NSUN5 (25S rRNA (cytosine-C(5))-methyltransferase NSUN5), Arabidopsis thaliana

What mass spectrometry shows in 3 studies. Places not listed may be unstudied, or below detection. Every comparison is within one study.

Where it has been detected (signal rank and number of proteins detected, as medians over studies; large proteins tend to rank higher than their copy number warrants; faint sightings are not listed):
  mature pollen — no. 1900 of 3700 (1 study)
  whole plant — no. 7100 of 10000 (1 study)

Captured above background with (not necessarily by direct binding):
  anti-FLAG immunoprecipitates from crosslinked nuclei of Arabidopsis thaliana seedlings | VRN1-FLAG line #24 IP vs IP in wild type without the transgene | 6.6× (n=2)